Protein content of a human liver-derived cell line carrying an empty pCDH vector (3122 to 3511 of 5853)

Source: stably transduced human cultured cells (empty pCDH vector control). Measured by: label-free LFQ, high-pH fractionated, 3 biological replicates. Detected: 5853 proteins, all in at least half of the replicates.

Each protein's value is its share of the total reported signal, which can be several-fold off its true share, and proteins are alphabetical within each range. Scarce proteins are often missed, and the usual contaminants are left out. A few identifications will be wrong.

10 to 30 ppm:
AACS (Acetoacetyl-CoA synthetase); AAGAB (Alpha- and gamma-adaptin-binding protein p34); AAMDC (Mth938 domain-containing protein); ABHD11 (sn-1-specific diacylglycerol lipase ABHD11); ABHD12 (Lysophosphatidylserine lipase ABHD12); ABRAXAS2 (BRISC complex subunit Abraxas 2); ABT1 (Activator of basal transcription 1); ACTR8 (Actin-related protein 8); AGFG2 (Arf-GAP domain and FG repeat-containing protein 2); AGO2 (Protein argonaute-2); AGTRAP (Type-1 angiotensin II receptor-associated protein); AK3 (GTP:AMP phosphotransferase AK3, mitochondrial); AKT1 (RAC-alpha serine/threonine-protein kinase); ALG13 (UDP-N-acetylglucosamine transferase subunit ALG13); ALG6 (Dolichyl pyrophosphate Man9GlcNAc2 alpha-1,3-glucosyltransferase); ANAPC2 (Anaphase-promoting complex subunit 2); ANKMY2 (Ankyrin repeat and MYND domain-containing protein 2); ANKRD52 (Serine/threonine-protein phosphatase 6 regulatory ankyrin repeat subunit C); ANKS1A (Ankyrin repeat and SAM domain-containing protein 1A); AP3S1 (AP-3 complex subunit sigma-1); APIP (Methylthioribulose-1-phosphate dehydratase); APOO (MICOS complex subunit MIC26); APPL2 (DCC-interacting protein 13-beta); ARFIP2 (Arfaptin-2); ARHGAP35 (Rho GTPase-activating protein 35); ARHGAP5 (Rho GTPase-activating protein 5); ARHGEF1 (Rho guanine nucleotide exchange factor 1).
ARID1B (AT-rich interactive domain-containing protein 1B); ARMC1 (Armadillo repeat-containing protein 1); ARMC8 (Armadillo repeat-containing protein 8); ARPP19 (cAMP-regulated phosphoprotein 19); ARRB2 (Beta-arrestin-2); ARSA (Arylsulfatase A); ASCC1 (Activating signal cointegrator 1 complex subunit 1); ASCC2 (Activating signal cointegrator 1 complex subunit 2); ASF1A (Histone chaperone ASF1A); ATAD2 (ATPase family AAA domain-containing protein 2); ATE1 (Arginyl-tRNA--protein transferase 1); ATG7 (Ubiquitin-like modifier-activating enzyme ATG7); B4GALT1 (Beta-1,4-galactosyltransferase 1); BABAM1 (BRISC and BRCA1-A complex member 1); BAG4 (BAG family molecular chaperone regulator 4); BAG5 (BAG family molecular chaperone regulator 5); BAX (Apoptosis regulator BAX); BAZ2A (Bromodomain adjacent to zinc finger domain protein 2A); BCKDK (Branched-chain alpha-ketoacid dehydrogenase kinase); BCL10 (B-cell lymphoma/leukemia 10); BOLA3 (BolA-like protein 3); BPTF (Nucleosome-remodeling factor subunit BPTF); BUD31 (Protein BUD31 homolog); C17orf75 (Protein Njmu-R1); C1GALT1 (Glycoprotein-N-acetylgalactosamine 3-beta-galactosyltransferase 1); C2orf72 (Uncharacterized protein C2orf72); CARS2 (Probable cysteine--tRNA ligase, mitochondrial).
CBFB (Core-binding factor subunit beta); CBR4 (3-oxoacyl-[acyl-carrier-protein] reductase); CCDC43 (Coiled-coil domain-containing protein 43); CCNK (Cyclin-K); CD151 (CD151 antigen); CD276 (CD276 antigen); CDC123 (Translation initiation factor eIF2 assembly protein); CDK5RAP1 (Mitochondrial tRNA methylthiotransferase CDK5RAP1); CDK9 (Cyclin-dependent kinase 9); CDS2 (Phosphatidate cytidylyltransferase 2); CEPT1 (Choline/ethanolaminephosphotransferase 1); CFAP298 (Cilia- and flagella-associated protein 298); CGNL1 (Cingulin-like protein 1); CHAF1B (Chromatin assembly factor 1 subunit B); CHAMP1 (Chromosome alignment-maintaining phosphoprotein 1); CHD8 (Chromodomain-helicase-DNA-binding protein 8); CHEK2 (Serine/threonine-protein kinase Chk2); CHTOP (Chromatin target of PRMT1 protein); CIP2A (Protein CIP2A); CMC2 (COX assembly mitochondrial protein 2 homolog); CNOT7 (CCR4-NOT transcription complex subunit 7); COA5 (Cytochrome c oxidase assembly factor 5); COA7 (Cytochrome c oxidase assembly factor 7); COMMD8 (COMM domain-containing protein 8); COX6C (Cytochrome c oxidase subunit 6C); CPNE8 (Copine-8); CPSF4 (Cleavage and polyadenylation specificity factor subunit 4).
CRNKL1 (Crooked neck-like protein 1); CROT (Peroxisomal carnitine O-octanoyltransferase); CSNK1A1 (Casein kinase I isoform alpha); CSNK1D (Casein kinase I isoform delta); CTBP2 (C-terminal-binding protein 2); CTBS (Di-N-acetylchitobiase); CUSTOS (Protein CUSTOS); CWC15 (Spliceosome-associated protein CWC15 homolog); CZIB (CXXC motif containing zinc binding protein); DAXX (Death domain-associated protein 6); DBR1 (Lariat debranching enzyme); DCAF6 (DDB1- and CUL4-associated factor 6); DCAF8 (DDB1- and CUL4-associated factor 8); DCK (Deoxycytidine kinase); DCP1A (mRNA-decapping enzyme 1A); DCTN3 (Dynactin subunit 3); DCXR (L-xylulose reductase); DHODH (Dihydroorotate dehydrogenase (quinone), mitochondrial); DHRS7B (Dehydrogenase/reductase SDR family member 7B); DHX32 (Putative pre-mRNA-splicing factor ATP-dependent RNA helicase DHX32); DHX40 (Probable ATP-dependent RNA helicase DHX40); DHX8 (ATP-dependent RNA helicase DHX8); DIPK1A (Divergent protein kinase domain 1A); DNPEP (Aspartyl aminopeptidase); DUSP9 (Dual specificity protein phosphatase 9); ECE1 (Endothelin-converting enzyme 1); ECT2 (Protein ECT2).
EDC3 (Enhancer of mRNA-decapping protein 3); EIF5A2 (Eukaryotic translation initiation factor 5A-2); ELOVL1 (Very long chain fatty acid elongase 1); ENOSF1 (Mitochondrial enolase superfamily member 1); EP300 (Histone acetyltransferase p300); EXD2 (Exonuclease 3'-5' domain-containing protein 2); EXOC2 (Exocyst complex component 2); EXOC5 (Exocyst complex component 5); EZH2 (Histone-lysine N-methyltransferase EZH2); FAM120B (Constitutive coactivator of peroxisome proliferator-activated receptor gamma); FAM83H (Protein FAM83H); FBXO22 (F-box only protein 22); FBXO7 (F-box only protein 7); FGD4 (FYVE, RhoGEF and PH domain-containing protein 4); FHL1 (Four and a half LIM domains protein 1); FKBP14 (Peptidyl-prolyl cis-trans isomerase FKBP14); FLYWCH2 (FLYWCH family member 2); FTSJ1 (tRNA (cytidine(32)/guanosine(34)-2'-O)-methyltransferase); FUCA1 (Tissue alpha-L-fucosidase); GABPA (GA-binding protein alpha chain); GFM2 (Ribosome-releasing factor 2, mitochondrial); GHDC (GH3 domain-containing protein); GINS4 (DNA replication complex GINS protein SLD5); GJA1 (Gap junction alpha-1 protein); GLTP (Glycolipid transfer protein); GNL3L (Guanine nucleotide-binding protein-like 3-like protein); GOLGA1 (Golgin subfamily A member 1).
GPAA1 (GPI-anchor transamidase component GPAA1); GPN1 (GPN-loop GTPase 1); GRPEL2 (GrpE protein homolog 2, mitochondrial); H1-10 (Histone H1.10); H6PD (GDH/6PGL endoplasmic bifunctional protein); HACD2 (Very-long-chain (3R)-3-hydroxyacyl-CoA dehydratase 2); HDHD3 (Haloacid dehalogenase-like hydrolase domain-containing protein 3); HGS (Hepatocyte growth factor-regulated tyrosine kinase substrate); HINT3 (Adenosine 5'-monophosphoramidase HINT3); HIP1R (Huntingtin-interacting protein 1-related protein); HNF4A (Hepatocyte nuclear factor 4-alpha); HPGD (15-hydroxyprostaglandin dehydrogenase [NAD(+)]); HSPA13 (Heat shock 70 kDa protein 13); IGFBP3 (Insulin-like growth factor-binding protein 3); IKBKG (NF-kappa-B essential modulator); IQSEC1 (IQ motif and SEC7 domain-containing protein 1); IRF2BP1 (Interferon regulatory factor 2-binding protein 1); IRF3 (Interferon regulatory factor 3); ISY1 (Pre-mRNA-splicing factor ISY1 homolog); ITGA2 (Integrin alpha-2); KANK1 (KN motif and ankyrin repeat domain-containing protein 1); KCTD14 (BTB/POZ domain-containing protein KCTD14); KDSR (3-ketodihydrosphingosine reductase); KIAA2013 (Uncharacterized protein KIAA2013); KIF1B (Kinesin-like protein KIF1B); KIF22 (Kinesin-like protein KIF22); KIF2C (Kinesin-like protein KIF2C).
KIF3B (Kinesin-like protein KIF3B); KLC4 (Kinesin light chain 4); KMT2A (Histone-lysine N-methyltransferase 2A); KNOP1 (Lysine-rich nucleolar protein 1); LAGE3 (EKC/KEOPS complex subunit LAGE3); LMF2 (Lipase maturation factor 2); LPCAT3 (Lysophospholipid acyltransferase 5); LRCH3 (DISP complex protein LRCH3); LRP1 (Prolow-density lipoprotein receptor-related protein 1); LRRC57 (Leucine-rich repeat-containing protein 57); LRSAM1 (E3 ubiquitin-protein ligase LRSAM1); LSG1 (Large subunit GTPase 1 homolog); LSM14A (Protein LSM14 homolog A); LUC7L (Putative RNA-binding protein Luc7-like 1); LYN (Tyrosine-protein kinase Lyn); MAN1A2 (Mannosyl-oligosaccharide 1,2-alpha-mannosidase IB); MAOA (Amine oxidase [flavin-containing] A); MAP1S (Microtubule-associated protein 1S); MAP3K20 (Mitogen-activated protein kinase kinase kinase 20); MAPK9 (Mitogen-activated protein kinase 9); MARS2 (Methionine--tRNA ligase, mitochondrial); MBOAT7 (Membrane-bound acylglycerophosphatidylinositol O-acyltransferase MBOAT7); MCU (Calcium uniporter protein, mitochondrial); MEMO1 (Protein MEMO1); METTL3 (N(6)-adenosine-methyltransferase catalytic subunit METTL3); MGMT (Methylated-DNA--protein-cysteine methyltransferase); MGST1 (Microsomal glutathione S-transferase 1).
MICU1 (Calcium uptake protein 1, mitochondrial); MICU2 (Calcium uptake protein 2, mitochondrial); MIOS (GATOR2 complex protein MIOS); MIPEP (Mitochondrial intermediate peptidase); MLST8 (Target of rapamycin complex subunit LST8); MOCS3 (Adenylyltransferase and sulfurtransferase MOCS3); MORF4L1 (Mortality factor 4-like protein 1); MOSPD2 (Motile sperm domain-containing protein 2); MPG (DNA-3-methyladenine glycosylase); MRPL28 (Large ribosomal subunit protein bL28m); MRPL32 (Large ribosomal subunit protein bL32m); MRPL43 (Large ribosomal subunit protein mL43); MRPL53 (Large ribosomal subunit protein mL53); MRPL55 (Large ribosomal subunit protein mL55); MRPL58 (Large ribosomal subunit protein mL62); MRPL9 (Large ribosomal subunit protein bL9m); MRPS24 (Small ribosomal subunit protein uS3m); MRPS34 (Small ribosomal subunit protein mS34); MTCH1 (Mitochondrial carrier homolog 1); MTHFS (5-formyltetrahydrofolate cyclo-ligase); MTMR6 (Phosphatidylinositol-3,5-bisphosphate 3-phosphatase MTMR6); MTO1 (5-taurinomethyluridine-[tRNA] synthase subunit MTO1, mitochondrial); MTRR (Methionine synthase reductase); NCOA3 (Nuclear receptor coactivator 3); NDE1 (Nuclear distribution protein nudE homolog 1); NDUFB1 (NADH dehydrogenase [ubiquinone] 1 beta subcomplex subunit 1); NDUFB4 (NADH dehydrogenase [ubiquinone] 1 beta subcomplex subunit 4).
NDUFB7 (NADH dehydrogenase [ubiquinone] 1 beta subcomplex subunit 7); NDUFS7 (NADH dehydrogenase [ubiquinone] iron-sulfur protein 7, mitochondrial); NEDD4 (E3 ubiquitin-protein ligase NEDD4); NEDD4L (E3 ubiquitin-protein ligase NEDD4-like); NHLRC3 (NHL repeat-containing protein 3); NOP53 (Ribosome biogenesis protein NOP53); NOP9 (Nucleolar protein 9); NT5DC2 (5'-nucleotidase domain-containing protein 2); NUMB (Protein numb homolog); NVL (Nuclear valosin-containing protein-like); OCLN (Occludin); OPTN (Optineurin); ORC4 (Origin recognition complex subunit 4); OSBPL11 (Oxysterol-binding protein-related protein 11); OSGEP (tRNA N6-adenosine threonylcarbamoyltransferase); OSTC (Oligosaccharyltransferase complex subunit OSTC); OVCA2 (Esterase OVCA2); OXSM (3-oxoacyl-[acyl-carrier-protein] synthase, mitochondrial); PAK1 (Serine/threonine-protein kinase PAK 1); PAK4 (Serine/threonine-protein kinase PAK 4); PAM16 (Mitochondrial import inner membrane translocase subunit TIM16); PCF11 (Pre-mRNA cleavage complex 2 protein Pcf11); PCK1 (Phosphoenolpyruvate carboxykinase, cytosolic [GTP]); PCLAF (PCNA-associated factor); PDCD4 (Programmed cell death protein 4); PHPT1 (14 kDa phosphohistidine phosphatase); PIGK (GPI-anchor transamidase).
PIK3C2A (Phosphatidylinositol 4-phosphate 3-kinase C2 domain-containing subunit alpha); PIP4P1 (Type 1 phosphatidylinositol 4,5-bisphosphate 4-phosphatase); PLA2G15 (Lysosomal phospholipase A and acyltransferase); PLBD1 (Phospholipase B-like 1); POLD3 (DNA polymerase delta subunit 3); POP7 (Ribonuclease P protein subunit p20); PPAN (Suppressor of SWI4 1 homolog); PPCS (Phosphopantothenate--cysteine ligase); PPHLN1 (Periphilin-1); PPP1R13L (RelA-associated inhibitor); PPP2R5A (Serine/threonine-protein phosphatase 2A 56 kDa regulatory subunit alpha isoform); PRCC (Proline-rich protein PRCC); PRKAB1 (5'-AMP-activated protein kinase subunit beta-1); PRKACB (cAMP-dependent protein kinase catalytic subunit beta); PTDSS1 (Phosphatidylserine synthase 1); PTK2 (Focal adhesion kinase 1); PTPN2 (Tyrosine-protein phosphatase non-receptor type 2); PTPRF (Receptor-type tyrosine-protein phosphatase F); PTPRK (Receptor-type tyrosine-protein phosphatase kappa); PUDP (Pseudouridine-5'-phosphatase); PUS1 (Pseudouridylate synthase 1 homolog); Q6ZSR9 (Uncharacterized protein FLJ45252); QRICH1 (Transcriptional regulator QRICH1); QTRT1 (Queuine tRNA-ribosyltransferase catalytic subunit 1); RAB34 (Ras-related protein Rab-34); RAB3D (Ras-related protein Rab-3D); RAB5B (Ras-related protein Rab-5B).
RAB9A (Ras-related protein Rab-9A); RABGAP1 (Rab GTPase-activating protein 1); RAF1 (RAF proto-oncogene serine/threonine-protein kinase); RAP2C (Ras-related protein Rap-2c); RBM19 (Probable RNA-binding protein 19); RBM6 (RNA-binding protein 6); RFC1 (Replication factor C subunit 1); RIOX2 (Ribosomal oxygenase 2); RMND1 (Required for meiotic nuclear division protein 1 homolog); RNASEH2C (Ribonuclease H2 subunit C); RNF126 (E3 ubiquitin-protein ligase RNF126); RNF2 (E3 ubiquitin-protein ligase RING2); RPL7L1 (Ribosomal protein uL30-like); RPP25 (Ribonuclease P protein subunit p25); RPP40 (Ribonuclease P protein subunit p40); RPUSD2 (Pseudouridylate synthase RPUSD2); RRP15 (RRP15-like protein); RSBN1 (Lysine-specific demethylase 9); RTF2 (Replication termination factor 2); RUFY1 (RUN and FYVE domain-containing protein 1); SBF1 (Myotubularin-related protein 5); SCML2 (Sex comb on midleg-like protein 2); SCO2 (Protein SCO2 homolog, mitochondrial); SELENOF (Selenoprotein F); SEMA4G (Semaphorin-4G); SEPTIN8 (Septin-8); SETDB1 (Histone-lysine N-methyltransferase SETDB1).
SFXN2 (Sideroflexin-2); SH3KBP1 (SH3 domain-containing kinase-binding protein 1); SHCBP1 (SHC SH2 domain-binding protein 1); SHFL (Shiftless antiviral inhibitor of ribosomal frameshifting protein); SHPK (Sedoheptulokinase); SIL1 (Nucleotide exchange factor SIL1); SIRT5 (NAD-dependent protein deacylase sirtuin-5, mitochondrial); SLC25A22 (Mitochondrial glutamate carrier 1); SLC35E1 (Solute carrier family 35 member E1); SLC38A1 (Sodium-coupled neutral amino acid symporter 1); SLC7A2 (Cationic amino acid transporter 2); SMARCAL1 (SWI/SNF-related matrix-associated actin-dependent regulator of chromatin subfamily A-like protein 1); SMARCD2 (SWI/SNF-related matrix-associated actin-dependent regulator of chromatin subfamily D member 2); SMG1 (Serine/threonine-protein kinase SMG1); SNX17 (Sorting nexin-17); SNX7 (Sorting nexin-7); SNX8 (Sorting nexin-8); SPC25 (Kinetochore protein Spc25); SPECC1 (Cytospin-B); SPECC1L (Cytospin-A); SPEN (Msx2-interacting protein); SPG21 (Maspardin); SQLE (Squalene monooxygenase); SREK1 (Splicing regulatory glutamine/lysine-rich protein 1); SRGAP1 (SLIT-ROBO Rho GTPase-activating protein 1); SRPK2 (SRSF protein kinase 2); SSH3 (Protein phosphatase Slingshot homolog 3).
STARD10 (START domain-containing protein 10); STK26 (Serine/threonine-protein kinase 26); STRIP1 (Striatin-interacting protein 1); STX6 (Syntaxin-6); SUGP1 (SURP and G-patch domain-containing protein 1); TACC1 (Transforming acidic coiled-coil-containing protein 1); TARS2 (Threonine--tRNA ligase, mitochondrial); TBCC (Tubulin-specific chaperone C); TBK1 (Serine/threonine-protein kinase TBK1); TDP2 (Tyrosyl-DNA phosphodiesterase 2); TEX264 (Testis-expressed protein 264); TIA1 (Cytotoxic granule associated RNA binding protein TIA1); TIMM10 (Mitochondrial import inner membrane translocase subunit Tim10); TIMM17B (Mitochondrial import inner membrane translocase subunit Tim17-B); TK1 (Thymidine kinase, cytosolic); TMCO1 (Calcium load-activated calcium channel); TMED1 (Transmembrane emp24 domain-containing protein 1); TMEM106B (Transmembrane protein 106B); TMEM115 (Transmembrane protein 115); TMEM161A (Transmembrane protein 161A); TMEM30A (Cell cycle control protein 50A); TMEM9 (Proton-transporting V-type ATPase complex assembly regulator TMEM9); TMX3 (Protein disulfide-isomerase TMX3); TNRC6B (Trinucleotide repeat-containing gene 6B protein); TOM1L1 (TOM1-like protein 1); TOR1B (Torsin-1B); TPM1 (Tropomyosin alpha-1 chain).
TPRKB (EKC/KEOPS complex subunit TPRKB); TRAF2 (TNF receptor-associated factor 2); TRAM1 (Translocating chain-associated membrane protein 1); TRAPPC4 (Trafficking protein particle complex subunit 4); TRIAP1 (TP53-regulated inhibitor of apoptosis 1); TRIM24 (Transcription intermediary factor 1-alpha); TRIOBP (TRIO and F-actin-binding protein); TRUB1 (Pseudouridylate synthase TRUB1); TTI1 (TELO2-interacting protein 1 homolog); TUBA4A (Tubulin alpha-4A chain); TYW3 (tRNA wybutosine-synthesizing protein 3 homolog); UEVLD (Ubiquitin-conjugating enzyme E2 variant 3); UHRF1 (E3 ubiquitin-protein ligase UHRF1); UQCR10 (Cytochrome b-c1 complex subunit 9); USP16 (Ubiquitin carboxyl-terminal hydrolase 16); USP33 (Ubiquitin carboxyl-terminal hydrolase 33); USP9Y (Ubiquitin carboxyl-terminal hydrolase 9Y); UTP25 (U3 small nucleolar RNA-associated protein 25 homolog); UXS1 (UDP-glucuronic acid decarboxylase 1); VAMP7 (Vesicle-associated membrane protein 7); VPS25 (Vacuolar protein-sorting-associated protein 25); VPS26B (Vacuolar protein sorting-associated protein 26B); VPS37B (Vacuolar protein sorting-associated protein 37B); VPS51 (Vacuolar protein sorting-associated protein 51 homolog); WASF2 (Actin-binding protein WASF2); WDR33 (pre-mRNA 3' end processing protein WDR33); WDR4 (tRNA (guanine-N(7)-)-methyltransferase non-catalytic subunit WDR4).
WDR44 (WD repeat-containing protein 44); WDR45B (WD repeat domain phosphoinositide-interacting protein 3); WDR46 (WD repeat-containing protein 46); WDR91 (WD repeat-containing protein 91); WFS1 (Wolframin); XIAP (E3 ubiquitin-protein ligase XIAP); YIF1B (Protein YIF1B); YIPF5 (Protein YIPF5); YTHDF1 (YTH domain-containing family protein 1); ZC3HC1 (Zinc finger C3HC-type protein 1); ZMYND8 (MYND-type zinc finger-containing chromatin reader ZMYND8); ZNF281 (Zinc finger protein 281).